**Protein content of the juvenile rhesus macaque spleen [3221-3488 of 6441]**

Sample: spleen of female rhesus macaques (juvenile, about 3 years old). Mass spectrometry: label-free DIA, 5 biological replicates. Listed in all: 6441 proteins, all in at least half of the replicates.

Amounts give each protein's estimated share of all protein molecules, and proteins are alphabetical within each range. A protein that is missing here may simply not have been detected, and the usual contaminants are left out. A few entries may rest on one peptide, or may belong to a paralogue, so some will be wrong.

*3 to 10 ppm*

| gene or accession | accession | protein name |
| --- | --- | --- |
| A0A0B4J1D0 | A0A0B4J1D0 |  |
| A0A0H4LFI5 | A0A0H4LFI5 | Immunglobulin light chain variable region |
| A0A1D5Q0S1 | A0A1D5Q0S1 |  |
| A0A1D5Q2E5 | A0A1D5Q2E5 |  |
| A0A1D5Q2L2 | A0A1D5Q2L2 |  |
| A0A1D5Q3P3 | A0A1D5Q3P3 |  |
| A0A1D5Q3Y4 | A0A1D5Q3Y4 |  |
| A0A1D5Q4C8 | A0A1D5Q4C8 |  |
| A0A1D5Q4X0 | A0A1D5Q4X0 |  |
| A0A1D5Q585 | A0A1D5Q585 |  |
| A0A1D5Q5E9 | A0A1D5Q5E9 |  |
| A0A1D5QBM1 | A0A1D5QBM1 |  |
| A0A1D5QCH2 | A0A1D5QCH2 |  |
| A0A1D5QD62 | A0A1D5QD62 |  |
| A0A1D5QDY6 | A0A1D5QDY6 |  |
| A0A1D5QDZ5 | A0A1D5QDZ5 |  |
| A0A1D5QEP9 | A0A1D5QEP9 |  |
| A0A1D5QFG2 | A0A1D5QFG2 |  |
| A0A1D5QGA7 | A0A1D5QGA7 |  |
| A0A1D5QIH7 | A0A1D5QIH7 |  |
| A0A1D5QJ12 | A0A1D5QJ12 |  |
| A0A1D5QKE3 | A0A1D5QKE3 |  |
| A0A1D5QKQ0 | A0A1D5QKQ0 |  |
| A0A1D5QN10 | A0A1D5QN10 |  |
| A0A1D5QNU0 | A0A1D5QNU0 |  |
| A0A1D5QPV3 | A0A1D5QPV3 |  |
| A0A1D5QPW6 | A0A1D5QPW6 |  |
| A0A1D5QWC7 | A0A1D5QWC7 |  |
| A0A1D5QWL9 | A0A1D5QWL9 |  |
| A0A1D5QWN5 | A0A1D5QWN5 | Ig-like domain-containing protein |
| A0A1D5QXR2 | A0A1D5QXR2 |  |
| A0A1D5R033 | A0A1D5R033 |  |
| A0A1D5R645 | A0A1D5R645 |  |
| A0A1D5R894 | A0A1D5R894 |  |
| A0A1D5R8T9 | A0A1D5R8T9 |  |
| A0A1D5RAA7 | A0A1D5RAA7 |  |
| A0A1Z2TI00 | A0A1Z2TI00 | Immunglobulin light chain variable region |
| ABAT | A0A1D5QSB1 | 4-aminobutyrate aminotransferase |
| ABHD12 | F7HK08 | Lysophosphatidylserine lipase ABHD12 |
| ACOT9 | A0A1D5QEQ6 | Acyl-CoA thioesterase 9 |
| ACTR10 | H9FX46 | Actin-related protein 10 |
| AGO2 | A0A1D5QH79 | Protein argonaute-2 |
| ALG5 | A0A1D5RAZ9 | Dolichyl-phosphate beta-glucosyltransferase |
| ANKRD13A | G7N5G0 | Ankyrin repeat domain-containing protein 13A |
| AP1G2 | F6XJX0 | AP-1 complex subunit gamma |
| APOB | A0A1D5QKX6 | Apolipoprotein B-100 |
| ARAF | H9FU32 | non-specific serine/threonine protein kinase |
| ARFIP1 | F6X0M2 | ADP ribosylation factor interacting protein 1 |
| ARL15 | H9ESN0 | ADP-ribosylation factor-like protein 15 |
| ASRGL1 | F6SYY2 | Isoaspartyl peptidase/L-asparaginase |
| ATP1B1 | F7GY84 | Sodium/potassium-transporting ATPase subunit beta |
| BTN3A3 | A0A330KVG5 | RING-type E3 ubiquitin transferase |
| CASP4 | F7A0F5 | Caspase 4 |
| CCDC12 | F7G1A8 | Coiled-coil domain containing 12 |
| CDH24 | F6RAF1 | Cadherin-24 |
| CFHR2 | F6XAC5 | Complement factor H related 5 |
| CFP | F7CGG5 | Properdin |
| CPSF2 | F6YTM3 | Cleavage and polyadenylation specificity factor subunit 2 |
| CSTF3 | F7GX05 | Cleavage stimulation factor subunit 3 |
| CTNNBL1 | F7HE23 | Beta-catenin-like protein 1 |
| CUL7 | F7G0Y5 | Large ribosomal subunit protein uL2m |
| DBN1 | F6WFE7 | Drebrin |
| DCUN1D1 | A0A1D5R3Q5 | DCN1-like protein |
| DEF6 | F7HI17 | IRF4-binding protein |
| DNAJC10 | A0A1D5Q0W8 | DnaJ homolog subfamily C member 10 |
| DNAJC2 | G7MM22 | DnaJ homolog subfamily C member 2 |
| DPP9 | H9G1M0 | dipeptidyl-peptidase IV |
| DTD1 | F6SFP9 | D-aminoacyl-tRNA deacylase |
| DYNLT3 | F6X6W3 | Dynein light chain Tctex-type 3 |
| ECI2 | F7HIZ2 | Delta(3)-Delta(2)-enoyl-CoA isomerase |
| ECPAS | F7HE01 | Proteasome adapter and scaffold protein ECM29 |
| EGK_01510 | G7ME77 | CD48 antigen |
| EGK_02521 | G7N539 | GDP-fucose protein O-fucosyltransferase 1 |
| EGK_03108 | G7N433 | NADH dehydrogenase [ubiquinone] 1 alpha subcomplex subunit 6 |
| EGK_04111 | G7N596 | WASH complex subunit 3 |
| EGK_04878 | G7N944 | Nuclear autoantigen Sp-100 |
| EGK_05987 | G7NC75 | U4/U6.U5 tri-snRNP-associated 110 kDa protein |
| EGK_06651 | G7NE94 | Arf-GAP with Rho-GAP domain, ANK repeat and PH domain-containing protein 1 |
| EGK_06982 | G7NCK0 | NLR family member X1 |
| EGK_07189 | G7NF70 | Protein transport protein sec16 |
| EGK_07909 | G7NF21 | FYVE, RhoGEF and PH domain-containing protein 3 |
| EGK_08067 | G7NI45 | Kinesin-like protein KIF1C |
| EGK_08838 | G7NJ56 | Golgi SNAP receptor complex member 2 |
| EGK_09586 | G7NKH4 | Laminin subunit alpha-3 |
| EGK_11856 | G7MJ71 | Methylcrotonoyl-CoA carboxylase subunit alpha, mitochondrial |
| EGK_12814 | F6Q006 | Copine-2 |
| EGK_14450 | G7MQI7 | Desmoplakin |
| EGK_14674 | G7MRF5 | Small ribosomal subunit protein mS40 |
| EGK_16711 | G7MVG9 | Aminopeptidase |
| EGK_17334 | G7MWL4 | Diphthine--ammonia ligase |
| EGK_17425 | G7MX08 | TP53-binding protein 1 |
| EGK_17669 | G7MY64 | Semaphorin-7A |
| EGK_18377 | G7MYT2 | Iron-sulfur cluster assembly 2 homolog, mitochondrial |
| EGK_18436 | G7MYY1 | Protein sel-1 homolog 1 |
| EGK_19734 | G7N264 | Small ribosomal subunit protein bS16m |
| EGK_19777 | G7N2A5 | ATP-dependent RNA helicase SUPV3L1, mitochondrial |
| EGK_21453 | G8F172 | Ig-like domain-containing protein |
| EPB41L3 | A0A1D5Q5C5 | Erythrocyte membrane protein band 4.1 like 3 |
| ERBIN | F7CEZ1 | Erbin |
| ERF | F7GQ30 | [tau protein] kinase |
| EXOC4 | G7MME5 | Exocyst complex component Sec8 |
| EXOC7 | A0A1D5RDL0 | Exocyst complex component 7 |
| EXOC8 | F7BWL3 | Exocyst complex component 8 |
| F6QY71 | F6QY71 |  |
| F6QYY5 | F6QYY5 |  |
| F6R5H2 | F6R5H2 |  |
| F6SEH5 | F6SEH5 |  |
| F6SXG0 | F6SXG0 |  |
| F6T7J4 | F6T7J4 |  |
| F6TG20 | F6TG20 |  |
| F6VEP0 | F6VEP0 |  |
| F6W8Q9 | F6W8Q9 |  |
| F7A945 | F7A945 |  |
| F7B2E3 | F7B2E3 |  |
| F7BM73 | F7BM73 |  |
| F7CYX8 | F7CYX8 |  |
| F7DBY6 | F7DBY6 |  |
| F7DTM2 | F7DTM2 |  |
| F7DZE2 | F7DZE2 |  |
| F7FF32 | F7FF32 |  |
| F7GLL7 | F7GLL7 |  |
| F7H455 | F7H455 |  |
| F7HKB4 | F7HKB4 |  |
| F7HPE5 | F7HPE5 |  |
| F7HUG4 | F7HUG4 |  |
| FAF1 | F6QTM2 | Fas associated factor 1 |
| FAM103A1 | F6SCC9 | RNA guanine-7 methyltransferase activating subunit |
| FAM125A | H9ETI6 | Multivesicular body subunit 12A |
| FAM162A | A0A1D5QW58 | Protein FAM162A |
| FGD2 | F6VP02 | FYVE, RhoGEF and PH domain containing 2 |
| FGR | F7BHF8 | Tyrosine-protein kinase |
| FKBP15 | F7HLN9 | peptidylprolyl isomerase |
| FKBP9 | A0A1D5QGK8 | peptidylprolyl isomerase |
| FN3KRP | F7FYS5 | protein-ribulosamine 3-kinase |
| GALNT2 | A0A1D5RIQ7 | Polypeptide N-acetylgalactosaminyltransferase |
| GLG1 | A0A1D5Q1M7 | Golgi apparatus protein 1 |
| GMPR | G7MQS5 | GMP reductase |
| GOLIM4 | A0A1D5R0G9 | Golgi integral membrane protein 4 |
| GRAP | F7GJG7 | GRB2-related adapter protein |
| GTF2F1 | A0A1D5R7P4 | Transcription initiation factor IIF subunit alpha |
| H6PD | A0A1D5QL44 | Hexose-6-phosphate dehydrogenase/glucose 1-dehydrogenase |
| H9H423 | H9H423 |  |
| IDUA | H9FER1 | Alpha-L-iduronidase |
| IGFBP2 | H9F8W4 | Insulin-like growth factor-binding protein 2 |
| INTS1 | F7E4F3 | Integrator complex subunit 1 |
| ITIH2 | F7A9T8 | Inter-alpha-trypsin inhibitor heavy chain 2 |
| ITSN2 | A0A1D5Q404 | Intersectin 2 |
| KDM1A | F6ZH68 | Lysine-specific histone demethylase |
| KRT19 | F7A635 | Keratin, type I cytoskeletal 19 |
| LARP1 | F6X9Z9 | La ribonucleoprotein 1, translational regulator |
| LBHD2 | A0A1D5QZI1 | LBH domain containing 2 |
| LIMD2 | F7AIA7 | LIM domain containing 2 |
| LNPK | A0A1D5R5A2 | Endoplasmic reticulum junction formation protein lunapark |
| LOC106995758 | F7H3H1 | Leukocyte immunoglobulin-like receptor, subfamily A, member b |
| LOC714689 | F7GVU6 | Nuclear factor NF-kappa-B p100 subunit |
| LPP | A0A1D5RF40 | LIM domain containing preferred translocation partner in lipoma |
| LRCH4 | H9H3S6 | Leucine-rich repeat and calponin homology domain-containing protein 4 |
| LRRC40 | F6T4T3 | Leucine-rich repeat-containing protein 40 |
| LRRC57 | F7G5L7 | Leucine-rich repeat-containing protein 57 |
| LST1 | H9F280 | Leukocyte-specific transcript 1 protein isoform 4 |
| MACROH2A2 | F7GWS8 | Core histone macro-H2A |
| MAP7D1 | H9FWZ1 | MAP7 domain-containing protein 1 |
| MAPKAPK3 | F7BFL2 | non-specific serine/threonine protein kinase |
| MARK2 | F6TA28 | Serine/threonine-protein kinase MARK2 |
| MAX | A0A1D5QZQ1 | Protein max |
| MCAM | A0A1D5Q716 | Cell surface glycoprotein MUC18 |
| MCM2 | F7HLV9 | DNA replication licensing factor MCM2 |
| MCU | A0A1D5QDI3 | Calcium uniporter protein |
| METAP1 | F7GMH6 | Methionine aminopeptidase |
| MMUT | A0A1D5Q5J8 | Methylmalonyl-CoA mutase, mitochondrial |
| MOB3A | G7NL64 | MOB kinase activator 3A |
| MPEG1 | H9EXJ2 | Macrophage-expressed gene 1 protein |
| MPIG6B | F6SN03 | Megakaryocyte and platelet inhibitory receptor G6b |
| MPRIP | H9FRT3 | Myosin phosphatase Rho-interacting protein |
| MRPL17 | G7NE03 | Large ribosomal subunit protein bL17m |
| MRPL38 | A0A1D5R4W9 | Large ribosomal subunit protein mL38 |
| MRPL50 | F7HT84 | Large ribosomal subunit protein mL50 |
| MRPS28 | F6Z4T0 | Mitochondrial ribosomal protein S28 |
| MSH6 | F6UF63 | DNA mismatch repair protein |
| MX2 | A1E2I5 | Interferon-induced GTP-binding protein Mx2 |
| MYD88 | B3Y683 | Myeloid differentiation primary response protein MyD88 |
| NAGLU | H9FHF3 | Alpha-N-acetylglucosaminidase |
| NAXD | A0A1I7Q469 | ATP-dependent (S)-NAD(P)H-hydrate dehydratase |
| ND6 | A0A088CE65 | NADH-ubiquinone oxidoreductase chain 6 |
| NDUFAF3 | F6VXY8 | NADH dehydrogenase [ubiquinone] 1 alpha subcomplex assembly factor 3 |
| NEK9 | F6U7G5 | Serine/threonine-protein kinase Nek9 |
| NFIC | A0A1D5RF27 | Nuclear factor 1 |
| NHLRC3 | F6UX60 | NHL repeat-containing protein 3 |
| NOX3 | F7DQ72 | NADPH oxidase 3 |
| NRDC | F6SU84 | Nardilysin convertase |
| NT5DC1 | F7G2B7 | 5'-nucleotidase domain-containing protein 1 |
| NUP37 | F7FLP6 | Nucleoporin Nup37 |
| NUP50 | G7N465 | Nuclear pore complex protein Nup50 |
| NUP62 | F6ZN69 | Nuclear pore glycoprotein p62 |
| NUP85 | A0A1D5RJP4 | Nuclear pore complex protein Nup85 |
| OGA | A0A1D5Q244 | Protein O-GlcNAcase |
| OLFML1 | A0A1D5Q6D5 | Olfactomedin like 1 |
| ORMDL1 | F7D5L1 | ORM1-like protein |
| OSBP | H9Z9F5 | Oxysterol-binding protein |
| PADI4 | A0A1D5R090 | Peptidyl arginine deiminase 4 |
| PARP16 | F6TWE1 | Poly [ADP-ribose] polymerase |
| PCCB | A0A1D5QZE8 | Propionyl-CoA carboxylase beta chain, mitochondrial |
| PEX19 | H9ERK8 | Peroxisomal biogenesis factor 19 |
| PITPNM1 | F7H788 | Membrane-associated phosphatidylinositol transfer protein 1 isoform a |
| PLCD1 | I0FHZ5 | Phosphoinositide phospholipase C |
| PLD4 | F7CNC1 | spleen exonuclease |
| PLOD3 | F7E119 | procollagen-lysine 5-dioxygenase |
| PLSCR4 | F6WSR1 | Phospholipid scramblase |
| PPIL4 | A0A1D5Q9L9 | Peptidyl-prolyl cis-trans isomerase |
| PPP1R2 | F6T1H7 | Protein phosphatase 1 regulatory inhibitor subunit 2 |
| PPP2R5B | G7NCH2 | Serine/threonine-protein phosphatase 2A 56 kDa regulatory subunit |
| PPP4C | F6SRT0 | Serine/threonine-protein phosphatase |
| PPP6C | A0A1D5QED9 | Serine/threonine-protein phosphatase |
| PREX1 | F6WVV6 | Phosphatidylinositol 3,4,5-trisphosphate-dependent Rac exchanger 1 protein |
| PRKCH | F7BUZ1 | protein kinase C |
| RABL3 | G7MKF5 | Rab-like protein 3 |
| RALBP1 | H9F9I6 | RalA-binding protein 1 |
| RARS2 | F7HQQ3 | Probable arginine--tRNA ligase, mitochondrial |
| RBM19 | A0A1D5R518 | RNA binding motif protein 19 |
| RCOR3 | A0A1D5R2W6 | REST corepressor 3 |
| RNF181 | F7DVR9 | E3 ubiquitin-protein ligase RNF181 |
| RP2 | G7NT32 | Protein XRP2 |
| RUNX3 | F6PM99 | Runt-related transcription factor |
| SDR39U1 | F6YM95 | Short chain dehydrogenase/reductase family 39U member 1 |
| SEMA4D | G7NEM8 | Semaphorin-4D |
| SERPIND1 | F6XIG8 | Heparin cofactor 2 |
| SERPING1 | F7F4G6 | Plasma protease C1 inhibitor |
| SGCE | A0A1D5QIX0 | Epsilon-sarcoglycan |
| SHROOM2 | F7HNU4 | Shroom family member 2 |
| SLTM | A0A1D5QIK3 | SAFB-like transcription modulator |
| SMARCC1 | F7HJJ3 | SWI/SNF related, matrix associated, actin dependent regulator of chromatin subfamily c member 1 |
| SMG1 | A0A1D5R8H3 | Serine/threonine-protein kinase SMG1 |
| SMYD5 | F7FKQ3 | Protein-lysine N-trimethyltransferase SMYD5 |
| SNTB1 | F7H9E7 | Beta-1-syntrophin |
| SNX17 | A0A1D5QIM9 | Sorting nexin-17 |
| STK38 | F7D1P8 | non-specific serine/threonine protein kinase |
| STUB1 | H9FNL3 | E3 ubiquitin-protein ligase CHIP |
| STX16 | F7GS43 | Syntaxin-16 |
| SUPT6H | G7NGK3 | Transcription elongation factor SPT6 |
| SYAP1 | G7NSB4 | Synapse-associated protein 1 |
| TAF7 | F6T3U2 | Transcription initiation factor TFIID subunit 7 |
| TBXAS1 | A0A1D5QJ21 | Thromboxane-A synthase |
| TEP1 | F7GE58 | Telomerase protein component 1 |
| TEX10 | A0A1D5R8M0 | Testis-expressed protein 10 |
| THEM4 | F7CSA1 | Acyl-coenzyme A thioesterase THEM4 |
| TJP1 | F6V6C5 | Zona occludens protein 1 |
| TLK2 | F6U958 | non-specific serine/threonine protein kinase |
| TMEM126A | F6W686 | Transmembrane protein 126A |
| TMEM41B | A0A1D5QJS6 | Transmembrane protein 41B |
| TNFAIP2 | F7DZ56 | Tumor necrosis factor alpha-induced protein 2 |
| TNFAIP8L2 | F7AZH6 | Tumor necrosis factor alpha-induced protein 8-like protein 2 |
| TNPO3 | A0A1D5Q969 | Transportin-3 |
| TRADD | H9ZES5 | Tumor necrosis factor receptor type 1-associated DEATH domain protein |
| TRIP6 | F7HPJ8 | Thyroid hormone receptor interactor 6 |
| UBE2E1 | A0A1D5QN96 | E2 ubiquitin-conjugating enzyme |
| UBFD1 | F7AF69 | Ubiquitin domain-containing protein UBFD1 |
| USP47 | F6WNB6 | Ubiquitin carboxyl-terminal hydrolase 47 |
| VAMP3 | F6YMH2 | Vesicle associated membrane protein 3 |
| VAMP5 | F6ZVR0 | Vesicle-associated membrane protein 5 |
| VPS35L | A0A1D5QJC8 | VPS35 endosomal protein-sorting factor-like |
| VRK1 | F7F549 | Serine/threonine-protein kinase VRK1 |
| WDR43 | F6XGL8 | WD repeat-containing protein 43 |
| WIBG | G7N7A4 | Partner of Y14 and mago isoform 1 |
| XPO4 | F7A687 | Exportin-4 |
| XPO5 | F6WAH0 | Exportin-5 |
| ZADH2 | H9EWL2 | 15-oxoprostaglandin 13-reductase |
| ZAP70 | F7FAI7 | Tyrosine-protein kinase |
| ZPR1 | F6WX57 | Zinc finger protein ZPR1 |